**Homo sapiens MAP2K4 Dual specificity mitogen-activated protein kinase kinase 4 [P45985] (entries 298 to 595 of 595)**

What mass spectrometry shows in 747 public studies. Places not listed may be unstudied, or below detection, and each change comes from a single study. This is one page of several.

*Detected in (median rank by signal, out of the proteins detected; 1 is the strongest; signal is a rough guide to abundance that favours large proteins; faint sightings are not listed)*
fibroblasts (Homo sapiens with Murine respirovirus) [no. 3300 of 7300 (1 study)]
KM12C cells [no. 3200 of 6800 (1 study)]
AML cells [no. 2900 of 5700 (3 studies, 2600 to 4400)]
endometrium [no. 2500 of 4000 (1 study)]
WaGa cells (Homo sapiens with Merkel cell polyomavirus) [no. 2500 of 4200 (1 study)]
iPSC-derived astrocytes (Homo sapiens with JC polyomavirus) [no. 3400 of 7600 (1 study)]
jejunal enterocytes [no. 3100 of 6200 (1 study)]
brain endothelial cells [no. 3600 of 8500 (1 study)]
dermal microvascular endothelial cells [no. 3200 of 6700 (2 studies)]
iPSC-derived macrophages [no. 3300 of 7200 (2 studies, 2500 to 4100)]
293T cells (Homo sapiens with Severe acute respiratory syndrome coronavirus 2) [no. 3400 of 7600 (1 study)]
jejunal mucosa [no. 3200 of 6400 (1 study)]
kidney tubulointerstitium [no. 3300 of 6800 (1 study)]
colon organoids [no. 3400 of 7500 (1 study)]
T47D cells [no. 3000 of 5600 (3 studies, 2300 to 3100)]
SUM159PT cells [no. 3100 of 6000 (4 studies, 2700 to 3200)]
SNU-C5 cells [no. 3500 of 8000 (1 study)]
nasal epithelium ALI culture (Homo sapiens with Severe acute respiratory syndrome coronavirus 2) [no. 2600 of 4300 (1 study)]
HFF-1 cells [no. 3200 of 6500 (2 studies, 2500 to 3800)]
SW48 cells [no. 2300 of 3400 (1 study)]
astrocytes (Homo sapiens with Severe acute respiratory syndrome coronavirus 2) [no. 3000 of 5600 (1 study)]
NIH:OVCAR-3 cells [no. 2800 of 4900 (1 study)]
BT-20 cells [no. 3600 of 8100 (1 study)]
293T cells [no. 3500 of 7600 (1 study)]
PC-3 cells [no. 3400 of 7200 (6 studies, 3000 to 4100)]
MV4-11 cells [no. 3400 of 7000 (4 studies, 2800 to 4500)]
nasal epithelium ALI culture [no. 2600 of 4300 (1 study)]
HT-1080 cells [no. 3300 of 6600 (4 studies, 2400 to 4000)]
EOL-1 cells [no. 3100 of 5900 (1 study)]
iPSC-derived podocytes [no. 2400 of 3400 (1 study)]
giant cell tumor of bone cells [no. 3400 of 7000 (1 study)]
Caco-2 cells (Homo sapiens with Severe acute respiratory syndrome coronavirus 2) [no. 3100 of 5900 (2 studies, 3000 to 3200)]
A549-ACE2 cells [no. 3100 of 5700 (3 studies, 2000 to 3200)]
OCI-AML5 cells [no. 3100 of 5900 (1 study)]
naive pluripotent stem cells [no. 2700 of 4300 (1 study)]
coronary artery smooth muscle cells [no. 2500 of 3800 (1 study)]
C-28/I2 cells [no. 2500 of 3800 (1 study)]
adrenal gland [no. 3400 of 6900 (2 studies, 2100 to 4700)]
HK-2 cells (Homo sapiens with Severe acute respiratory syndrome coronavirus 2) [no. 2700 of 4300 (1 study)]
PNT1A cells [no. 3000 of 5300 (1 study)]
trophoblast stem cells [no. 3000 of 5200 (2 studies, 2300 to 3600)]
HEK293 Flp-In cells [no. 3800 of 8400 (1 study)]
kidney cortex [no. 3200 of 6200 (1 study)]
RC-K8 cells [no. 3600 of 7800 (1 study)]
subcutaneous adipose tissue [no. 2800 of 4800 (2 studies, 1800 to 3900)]
pancreatic stroma [no. 3000 of 5300 (1 study)]
H9 embryonic stem cells [no. 2800 of 4600 (1 study)]
urothelial cells [no. 3600 of 7500 (1 study)]
NALM-6 cells [no. 3700 of 8100 (1 study)]
osteoblasts [no. 3500 of 7100 (1 study)]
astrocytes [no. 3100 of 5600 (1 study)]
heart [no. 2700 of 4300 (2 studies, 2700 to 2800)]
primary hepatocytes [no. 3100 of 5400 (2 studies, 2900 to 3200)]
enteroids [no. 3300 of 6300 (1 study)]
colon mucosa [no. 2700 of 4200 (1 study)]
LUHMES cells [no. 2900 of 4700 (2 studies, 1900 to 3800)]
KM12L4a cells [no. 3100 of 5600 (1 study)]
anterior lens capsule [no. 3100 of 5500 (1 study)]
esophagus [no. 3200 of 5900 (2 studies, 2800 to 3600)]
urothelial cells (Homo sapiens with BK polyomavirus) [no. 3700 of 7500 (1 study)]
endothelial cells [no. 2800 of 4300 (1 study)]
Caco-2 cells [no. 3300 of 6000 (4 studies, 3100 to 4500)]
KM12SM cells [no. 3500 of 6700 (1 study)]
NCI-H660 cells [no. 4100 of 9500 (1 study)]
NCI-H2030 cells [no. 3200 of 5600 (2 studies, 3000 to 3400)]
RPE1 cells [no. 3000 of 5100 (2 studies, 2900 to 3200)]
HUVEC-CS cells [no. 3300 of 5900 (1 study)]
oral squamous cell carcinoma [no. 2900 of 4600 (1 study)]
cervical squamous cell carcinoma cells [no. 3400 of 6300 (1 study)]
LS174T cells [no. 2900 of 4700 (2 studies, 2300 to 3500)]
SK-MEL-28 cells [no. 4400 of 11000 (1 study)]
astrocytes (Homo sapiens with Human immunodeficiency virus 1 with Severe acute respiratory syndrome coronavirus 2) [no. 3200 of 5600 (1 study)]
1321N1 cells [no. 4500 of 11000 (1 study)]
pancreatic islets [no. 3300 of 5800 (2 studies, 2600 to 4000)]
high-grade glioma [no. 2900 of 4600 (1 study)]
UT-7 cells [no. 3300 of 5900 (1 study)]
HaCaT cells [no. 3600 of 7100 (4 studies, 2600 to 4100)]
U-937 cells [no. 3500 of 6400 (3 studies, 3400 to 4300)]
HPAC cells [no. 3400 of 6100 (1 study)]
A431 cells [no. 3900 of 8000 (2 studies, 2900 to 4800)]
iPSC-derived astrocytes [no. 3600 of 6900 (3 studies, 2700 to 3900)]
N/TERT keratinocytes [no. 3000 of 4700 (1 study)]
pancreatic cancer cells [no. 3300 of 5900 (2 studies, 2000 to 4700)]
HUVEC [no. 3500 of 6500 (5 studies, 2000 to 4300)]
GAMG cells [no. 3600 of 7000 (2 studies, 3400 to 3900)]
A375 cells [no. 3400 of 6100 (10 studies, middle half 3100 to 3600)]
K029A cells [no. 3500 of 6600 (1 study)]
MCF10A cells [no. 3700 of 7300 (4 studies, 2500 to 4000)]
IGROV1 cells [no. 3100 of 5200 (1 study)]
SET-2 cells [no. 3400 of 5900 (1 study)]
transplanted colon organoids [no. 3000 of 4700 (1 study)]
bone marrow mesenchymal stem cells [no. 3700 of 7100 (1 study)]
Panc 10.05 cells [no. 3200 of 5500 (1 study)]
AC16 cells [no. 3500 of 6500 (2 studies, 2700 to 4400)]
OPM-2 cells [no. 4000 of 8100 (1 study)]
SIG-M5 cells [no. 3400 of 5800 (1 study)]
ML-2 cells [no. 3400 of 5800 (1 study)]
liver [no. 3200 of 5200 (10 studies, middle half 2700 to 3300)]
Calu-3 cells (Homo sapiens with Severe acute respiratory syndrome coronavirus 2) [no. 3800 of 7400 (3 studies, 3800 to 4400)]
tonsil [no. 3100 of 5000 (1 study)]
OCI-Ly1 cells [no. 3900 of 7900 (1 study)]
MCF-7 cells [no. 3700 of 7000 (14 studies, middle half 3000 to 4100)]
colorectal adenoma [no. 3500 of 6300 (2 studies, 2100 to 5000)]
diffuse intrinsic pontine glioma cells [no. 2900 of 4100 (1 study)]
A375R cells [no. 3400 of 5600 (1 study)]
MOLM-13 cells [no. 3900 of 7600 (2 studies, 3500 to 4300)]
NT2-D1 cells [no. 3100 of 4800 (1 study)]
QBI-293 cells [no. 3800 of 7000 (1 study)]
WM239A cells [no. 3800 of 7200 (1 study)]
MUTZ-3 cells [no. 2900 of 4200 (1 study)]
liver metastasis [no. 3800 of 7000 (1 study)]
HepAD38 cells [no. 3000 of 4400 (1 study)]
VL-17A cells [no. 3600 of 6100 (1 study)]
KG-1a cells [no. 3500 of 6000 (1 study)]
renal proximal tubular epithelial cells (Homo sapiens with BK polyomavirus) [no. 4000 of 7500 (1 study)]
MDA-MB-468 cells [no. 3700 of 6700 (3 studies, 2600 to 4400)]
Calu-3 cells [no. 3900 of 7400 (2 studies, 3600 to 4200)]
AMO-1 cells [no. 3300 of 5300 (1 study)]
ovarian tumor [no. 3900 of 7300 (3 studies, 3600 to 4800)]
myotubes [no. 3200 of 4800 (1 study)]
fibroblasts [no. 3900 of 7000 (2 studies, 3400 to 4300)]
THP-1 cells (Homo sapiens with Semliki Forest virus) [no. 3200 of 4900 (1 study)]
HMy2.C1R cells [no. 4000 of 7700 (1 study)]
BJ-5ta cells [no. 3700 of 6400 (1 study)]
ES-2 cells [no. 3200 of 4800 (1 study)]
pancreatic neuroendocrine neoplasm [no. 3900 of 7000 (1 study)]
SU.86.86 cells [no. 4100 of 7900 (1 study)]
KURAMOCHI cells [no. 3300 of 5100 (1 study)]
renal proximal tubular epithelial cells [no. 4000 of 7500 (1 study)]
K562 cells [no. 3900 of 6900 (13 studies, middle half 3600 to 4200)]
MOLT-4 cells [no. 3600 of 6100 (1 study)]
exocrine pancreas [no. 3600 of 5800 (2 studies, 3300 to 3800)]
THP-1 cells [no. 3600 of 6000 (4 studies, 2300 to 4300)]
Ishikawa cells [no. 3900 of 6800 (1 study)]
1BR3-hTERT cells [no. 4000 of 7400 (1 study)]
PL-21 cells [no. 3600 of 5700 (1 study)]
T24 cells [no. 4200 of 7700 (2 studies, 3200 to 5100)]
HFFF2 cells (Homo sapiens with Human betaherpesvirus 5) [no. 3900 of 6800 (1 study)]
SK-N-BE(2) cells [no. 3900 of 6800 (2 studies, 3600 to 4200)]
ovarian clear cell carcinoma cells [no. 3700 of 6100 (1 study)]
aortic smooth muscle cells [no. 3500 of 5300 (1 study)]
SKM-1 cells [no. 3700 of 6000 (1 study)]
gastric cancer cell lines [no. 4100 of 7500 (1 study)]
OVCAR-8 cells [no. 3800 of 6300 (2 studies, 3700 to 3900)]
osteosarcoma cells [no. 4100 of 7100 (1 study)]
SW1990 cells [no. 4000 of 7000 (1 study)]
SW480 cells [no. 3500 of 5200 (1 study)]
LS1034 cells [no. 4300 of 7900 (1 study)]
SKOV3-IP1 cells [no. 3900 of 6300 (1 study)]
CaOV3 cells [no. 3400 of 5000 (1 study)]
U251 cells [no. 4000 of 6600 (2 studies, 2700 to 5200)]
brain microvascular endothelial cells [no. 3600 of 5300 (3 studies, 3300 to 3900)]
induced hepatocytes [no. 3800 of 5900 (1 study)]
LGG275 astrocytoma cells [no. 3600 of 5300 (1 study)]
SEM cells [no. 4400 of 8100 (1 study)]
IMR-90 cells [no. 4300 of 7500 (1 study)]
MIA PaCa-2 cells [no. 4100 of 6800 (5 studies, 2500 to 5000)]
HFFF2 cells [no. 4100 of 6700 (1 study)]
U1 cells (Homo sapiens with Human immunodeficiency virus 1) [no. 4000 of 6400 (1 study)]
LP-1 cells [no. 4500 of 8100 (1 study)]
cancer cell lines [no. 4200 of 6900 (2 studies, 3900 to 4500)]
A549 cells (Homo sapiens with Human adenovirus C serotype 5) [no. 3800 of 5600 (1 study)]
D283 Med cells [no. 4900 of 9600 (1 study)]
stem cell-derived cerebral organoids [no. 3800 of 5600 (1 study)]
colorectal tumor [no. 5100 of 10000 (1 study)]
PANC-1 cells [no. 4300 of 7200 (4 studies, 3300 to 4500)]
Kasumi-1 cells [no. 4000 of 5900 (1 study)]
HEL92.1.7 cells [no. 3900 of 5800 (1 study)]
NCI-H929 cells [no. 4800 of 8500 (1 study)]
skin tumor [no. 4200 of 6500 (1 study)]
colon goblet cells [no. 4300 of 6800 (1 study)]
JJN-3 cells [no. 4800 of 8400 (1 study)]
tumor [no. 4100 of 6200 (1 study)]
HaCaT cells (Homo sapiens with Human alphaherpesvirus 1) [no. 4000 of 5800 (1 study)]
exocrine pancreas parenchyma [no. 4100 of 5900 (1 study)]
SaOS-2 cells [no. 4400 of 7000 (1 study)]
SK-MEL-2 cells [no. 4300 of 6600 (1 study)]
HL-60 cells [no. 4000 of 5700 (1 study)]
MEL202 R625G-DEG cells [no. 4700 of 7900 (1 study)]
Huh7 cells (Homo sapiens with SARS coronavirus) [no. 4300 of 6500 (1 study)]
breast [no. 4600 of 7300 (1 study)]
lung tumor [no. 4300 of 6600 (3 studies, 2600 to 4600)]
PLB-985 cells [no. 4100 of 5900 (1 study)]
MCF7 and T47D cells [no. 4700 of 7400 (1 study)]
KBM-7 cells [no. 4800 of 7500 (1 study)]
TEX cells [no. 4600 of 6800 (1 study)]
Merkel cell carcinoma xenograft tumor (Homo sapiens with Mus musculus) [no. 5800 of 11000 (1 study)]
MelJuSo cells [no. 4600 of 6700 (1 study)]
HT-29 cells [no. 5400 of 9100 (3 studies, 2900 to 6100)]
thoracic aorta [no. 4700 of 6800 (1 study)]
SW1463 cells [no. 5300 of 8600 (1 study)]
BE(2)-C cells [no. 5000 of 7400 (1 study)]
valve interstitial cells [no. 5100 of 7600 (1 study)]
cultured cancer cells [no. 5400 of 8300 (1 study)]
KYSE-270 cells [no. 5400 of 8300 (1 study)]

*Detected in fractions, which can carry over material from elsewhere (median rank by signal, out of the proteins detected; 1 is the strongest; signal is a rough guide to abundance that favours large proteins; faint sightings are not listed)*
angular gyrus, Sarkosyl-soluble fraction [no. 570 of 4000 (1 study)]
brain, extracellular matrix [no. 360 of 1200 (1 study)]
iPSC-derived motor neurons, synaptosomes [no. 810 of 3300 (1 study)]
brain white matter, myelin [no. 1000 of 4600 (1 study)]
angular gyrus, sarkosyl-insoluble fraction [no. 1600 of 7500 (1 study)]
cerebral cortex, synaptoneurosomes [no. 1500 of 5400 (1 study)]

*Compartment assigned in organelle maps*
cytosol [U2OS cells, NCI-H1568 cells, NCI-H2009 cells, HEK293 cells, SGBS adipocytes, SGBS preadipocytes, iPSC-CMs, A549 cells]

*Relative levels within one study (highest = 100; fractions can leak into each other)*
pleura cancer cell lines 100, biliary tract cancer cell lines 80, haematopoietic and lymphoid cancer cell lines 77, stomach cancer cell lines 75, down to pancreas cancer cell lines 38
SUM185PE cells 100, MDA-MB-231 cells 78, HCC1937 cells 75, BT-549 cells 74, down to HCC1599 cells 52
RKO cells 100, induced pluripotent stem cells 82, HT-29 cells 40
SD-1 cells 100, OCI-AML3 cells 88, NB4 cells 87, RS4;11 cells 76, down to MM6 cells 24
SK-MEL-1 cells 100, SH-4 cells 79, A375 cells 71, SK-MEL-3 cells 67, down to G-361 cells 34
TALL-104 cells 100, COG-LL-355h cells 73, COG-LL-332h cells 70, COG-LL-394h cells 69, down to NALL-1 cells 33
TT cells 100, COR-L24 cells 70, SU.86.86 cells 38, KYSE-270 cells 15
CAL-33 cells 100, HEK293T cells 77, Jurkat cells 46, SK-N-AS cells 43
HCT116 cells 100, HEK293T cells 80, RPE1 cells 62, U2OS cells 57
SNU-182 cells 100, Huh7 cells 16, HuH-6 cells 16, HuH-1 cells 15, down to HLE cells 5
NCI-H1975 cells 100, Jurkat cells 51, LPS141 cells 48, NCI-H2030 cells 46, down to K562 cells 30
MIA PaCa-2 cells 100, HPAC cells 61, Panc 10.05 cells 60, PANC-1 cells 58, down to AsPC-1 cells 5
SNU-182 cells 100, Huh7 cells 16, Huh-6 cells 16, HuH-1 cells 15, down to HLE cells 5
fractions of neural stem cells: cytosol 100, whole 83, nucleus 28

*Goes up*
human acute myeloid leukaemia cells | TGS1 knockdown vs control shRNA | 1.7× (n=3)
human Calu-3 cells | SARS-CoV-2 infection (24 h) vs mock | 1.5× (n=3)
10-week cortical organoids differentiated from human induced pluripotent stem cells vs human induced pluripotent stem cells (UCLiOO017-A-1 line) | cortical organoids (BrainPhys medium) vs undifferentiated iPSCs | 1.9× (n=3)
human neural stem cells differentiated in culture for 14 days vs human neural stem cells in culture | 14 days of differentiation (PBS) vs undifferentiated | 1.5× (n=3)
human induced pluripotent stem cells undergoing hepatogenic differentiation | day 20 of HC3X differentiation vs day 0 undifferentiated | 1.8× (n=4)
immature hepatocytes (day 16 of differentiation) derived from human embryonic stem cells | HNF4A DNA-binding domain deletion vs wild type, at day 16 | 1.6× (n=4)
human HT-1080 fibrosarcoma cells | miR-940 overexpression vs control pre-miR transfection | 1.6× (n=4)
proliferative early-passage human IMR90 lung fibroblasts | Inflachromene (5 days) vs untreated | 1.6× (n=3)
human hiPSC-derived Ngn2-induced neurons vs human hiPSCs | Ngn2-induced neurons (18 days) vs hiPSCs | 2.5× (n=2)
H9 human embryonic stem cells differentiating into induced neurons by NGN2 induction | day 1 vs day 0 of neuronal differentiation | 1.4× (n=2)
H9 human embryonic stem cells differentiating into induced neurons by NGN2 induction | day 2 vs day 0 of neuronal differentiation | 1.8× (n=2)
H9 human embryonic stem cells differentiating into induced neurons by NGN2 induction | day 4 vs day 0 of neuronal differentiation | 1.9× (n=2)
H9 human embryonic stem cells differentiating into induced neurons by NGN2 induction | day 6 vs day 0 of neuronal differentiation | 1.8× (n=2); this study has 3 more such comparisons
human iPSC-derived NGN2-induced glial-free excitatory neurons (igNeurons) differentiated from iPSCs | 9 days of differentiation vs undifferentiated iPSCs | 2.4× (n=3)
human iPSC-derived NGN2-induced glial-free excitatory neurons (igNeurons) differentiated from iPSCs | day 40 neurons vs undifferentiated iPSCs | 3.8× (n=3)
human iPSC-derived cells carrying doxycycline-inducible NGN2, cultured feeder-free | day 7 of neuronal induction vs undifferentiated iPSCs | 2.8× (n=3)
human iPSC-derived cells carrying doxycycline-inducible NGN2, cultured feeder-free | day 14 of neuronal induction vs undifferentiated iPSCs | 3.3× (n=3)
human induced pluripotent stem cells differentiated into keratinocytes in culture | day 17 of differentiation vs day 0 | 1.7× (n=5)
human KOLF2.1J iPSCs differentiated into neurons in culture | day 10 of neuronal differentiation vs undifferentiated iPSCs | 2× (n=5)
human KOLF2.1J iPSCs differentiated into neurons in culture | day 14 of neuronal differentiation vs undifferentiated iPSCs | 2.2× (n=5)
human KOLF2.1J iPSCs differentiated into neurons in culture | day 21 of neuronal differentiation vs undifferentiated iPSCs | 2.7× (n=5)
human KOLF2.1J iPSCs differentiated into neurons in culture | day 28 of neuronal differentiation vs undifferentiated iPSCs | 3.2× (n=5)
human jejunal enteroids derived from adult stem cells | apical-out suspension culture vs Matrigel culture, both in differentiation medium for 6 days | 1.6× (n=4)
human LNCaP prostate cancer cells vs human RWPE-1 benign prostate epithelial cells | LNCaP prostate cancer cells vs benign RWPE-1 cells, both in MEM | 1.7× (n=3)
human LNCaP cells grown in charcoal-stripped serum medium | 10 nM R1881 vs ethanol vehicle | 1.6× (n=3)
human LUHMES cells differentiated towards neurons in culture | day 15 of differentiation vs day 0, wild type | 2.7× (n=3)
human MDA-MB-231 triple-negative breast cancer cells | cisplatin-resistant vs cisplatin-sensitive | 1.8× (n=3)
human SH-SY5Y neuroblastoma cells | retinoic acid then retinoic acid plus TPA in 3% FBS for 6 days vs undifferentiated | 1.6× (n=3)
human SK-N-BE2 neuroblastoma cells expressing Cas9 | MPP8 knockout vs non-targeting control | 1.6× (n=3)

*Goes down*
primary B cells isolated from human peripheral blood and cultured | EBV infection (2 days) vs uninfected | 1.4× (n=3)
primary B cells isolated from human peripheral blood and cultured | EBV infection (4 days) vs uninfected | 1.5× (n=3)
primary B cells isolated from human peripheral blood and cultured | EBV infection (7 days) vs uninfected | 1.5× (n=3)
primary B cells isolated from human peripheral blood and cultured | EBV infection (14 days) vs uninfected | 1.7× (n=3)
brain tissue from human donors | c9+FTLD-TDP vs healthy control | 2.1× (n=10)
laser-microdissected epithelial cells from human fallopian tube lesions and high-grade serous carcinoma | STIL vs FOXJ1-negative epithelium | 1.6× (n=8)
frontal cortex tissue homogenates from human donors | cerebral amyloid angiopathy vs non-demented controls (Braak 0-3) | 2.2× (n=5)
human HEK293T cells | cPDS vs untreated | 1.7× (n=5)
human HEK293T cells | MG132 vs DMSO in complete medium | 1.8× (n=4)
human induced pluripotent stem cells undergoing hepatogenic differentiation | day 12 of hepatogenic differentiation vs day 0 undifferentiated | 6.1× (n=4)
day-12 induced neurons derived from human H9 embryonic stem cells | FAM134A/B/C, TEX264 and CCPG1 quintuple knockout vs wild type | 1.6× (n=3)
day-12 induced neurons derived from human H9 embryonic stem cells | CCPG1 loss added to FAM134A/B/C and TEX264 quadruple knockout (quintuple vs quadruple knockout) | 1.4× (n=3)
human Ff-I01 iPSCs differentiated into hepatocyte-like cells in 2D culture | day 7 of differentiation vs day 0 iPSCs | 1.5× (n=3)
human Ff-I01 iPSCs differentiated into hepatocyte-like cells in 2D culture | day 11 of differentiation vs day 0 iPSCs | 1.5× (n=3)
human Ff-I01 iPSCs differentiated into hepatocyte-like cells in 2D culture | day 13 of differentiation vs day 0 iPSCs | 1.4× (n=3)
human Ff-I01 iPSCs differentiated into hepatocyte-like cells in 2D culture | day 17 of differentiation vs day 0 iPSCs | 2× (n=2)
formalin-fixed paraffin-embedded liver tissue from patients with hepatocellular carcinoma | lymphocyte-rich hepatocellular carcinoma vs adjacent normal tissue | quantified only in adjacent normal (n=13)
human MHH-ES-1 Ewing sarcoma cells with doxycycline-inducible EWSR1-FLI1 shRNA | doxycycline-induced EWSR1-FLI1 knockdown vs untreated | 1.6× (n=3)
primary human myotubes differentiated in culture from skeletal muscle myoblasts in serum-free medium | IGF1 supplementation vs none, day 5 of differentiation | 1.5× (n=4)
human high-grade serous ovarian cancer cells | MEK inhibitor (72 h) vs DMSO | 1.8× (n=3)
human PaTu-8902 pancreatic cancer cells | 500 nM brequinar (7 days) vs DMSO | 1.5× (n=3)

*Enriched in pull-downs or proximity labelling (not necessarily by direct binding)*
StcE E447D mucin pull-downs from human K562 leukemia cell lysate vs human K562 leukemia cell lysate | StcE E447D pull-down vs unenriched lysate | 9.5× (n=3)
anti-FLAG pull-downs from human MDA-MB-231 cells | Flag-UBL3 pull-down vs Flag-UBL3 C113/114A mutant pull-down | 7.6× (n=3)

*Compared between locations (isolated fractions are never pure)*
guanidine-HCl extracts of thoracic aortic aneurysm tissue from patients | anion exchange late peak vs protein extract | 8.2× higher (n=4)
extracellular vesicles isolated by density gradient from postmortem brain tissue of individuals with Alzheimer's disease | density fraction 4 (endo-lysosomal-enriched EVs) vs fraction 1 (plasma membrane-enriched EVs) | 3.7× higher (n=8)
extracellular vesicles isolated by density gradient from postmortem brain tissue of individuals with Alzheimer's disease | density fraction 8 vs fraction 1 | 3.2× higher (n=5)
Homo sapiens CD4+ T cells | nucleus vs cytosol, resting cells | 3.8× lower (n=3)
Homo sapiens CD4+ T cells | membrane/organelle fraction vs cytosol, resting cells | 3.1× lower (n=3)
cortical brain tissue of healthy adult humans | isolated cerebral vessels vs bulk cortical tissue | 6.7× lower (n=4)
Homo sapiens | foreskin fibroblasts vs H9 embryonic stem cells | 1.5× higher (n=3)
Homo sapiens HEK293F cells | nuclear fraction vs cytoplasmic fraction | 3.5× lower (n=4)
Homo sapiens | HepG2 cells vs PH5CH hepatocytes | 1.5× higher (n=3)
Homo sapiens | HT-29 cells vs iPSCs | 2× lower (n=3)
human neural stem cells | nucleus vs whole cell input | 2.6× lower (n=4)
human neural stem cells | nucleus vs cytosol | 3.1× lower (n=4)

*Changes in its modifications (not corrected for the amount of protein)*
S257 phosphorylation (P45985): human cardiac myocytes (HCM) in culture | 10% serum (10 min) vs untreated | 1.5× lower (n=4)
S257 phosphorylation (P45985): human HaCaT cells | 10% serum (10 min) vs untreated | 2.6× higher (n=4)
S257 phosphorylation (P45985): human PANC-1 pancreatic carcinoma cells | vvDD-IL2 vaccinia virus infection vs mock | 1.9× higher (n=4)
S257 phosphorylation (P45985): human RPE-1 retinal pigment epithelial cells | DYRK1A(WT)-SFB overexpression vs parental | 1.5× higher (n=4)
S257 phosphorylation (P45985): human RPE-1 retinal pigment epithelial cells | kinase-dead DYRK1A(K188R)-SFB vs wild-type DYRK1A-SFB overexpression | 1.4× lower (n=4)
S257 and/or T261 phosphorylation (P45985): mononuclear cells from acute myeloid leukemia patient blood, snap-frozen | overnight delay vs direct processing, both snap-frozen | quantified only in overnight, snap-frozen (n=2)
S26 phosphorylation (P45985): human cardiac myocytes (HCM) in culture | 10% serum (10 min) vs untreated | 3.5× lower (n=4)
S394 phosphorylation (P45985): washed blood platelets from healthy adult volunteers | CRP-XL (10 µg/ml, 5 min) vs resting | 1.4× higher (n=5)
S394 phosphorylation (P45985): human skin-derived mast cells cultured from skin | SCF (30 min) vs untreated | 3.1× higher (n=3)
S394 phosphorylation (P45985): human skin-derived mast cells cultured from foreskin tissue | SCF (30 min) vs untreated | 3.1× higher (n=3)
S80 phosphorylation (P45985): human BL-2 Burkitt lymphoma cells | 30 min anti-IgM stimulation vs unstimulated, both with DMSO solvent | 2.1× higher (n=2)
S80 phosphorylation (P45985): human HCT116 cells | Salmonella infection (30 min) vs uninfected | 3.4× higher (n=3)
S80 phosphorylation (P45985): human HCT116 cells | Salmonella infection (2 h) vs uninfected | 2.8× higher (n=3)
S80 phosphorylation (P45985): human retinal pigment epithelial cells | okadaic acid vs untreated | 1.7× higher (n=3)
S80 phosphorylation (P45985): human skin-derived mast cells cultured from skin | SCF (8 min) vs untreated | quantified only in SCF 8 min (n=3)
S80 phosphorylation (P45985): human skin-derived mast cells cultured from foreskin tissue | SCF (8 min) vs untreated | quantified only in SCF 8 min (n=3)
S90 phosphorylation (P45985): human OE19 oesophageal adenocarcinoma cells | lapatinib (24 h) vs DMSO | 2.3× lower (n=3)
S90 phosphorylation (P45985): human PANC-1 pancreatic carcinoma cells | vvDD-IL2 vaccinia virus infection vs mock | 1.5× higher (n=4)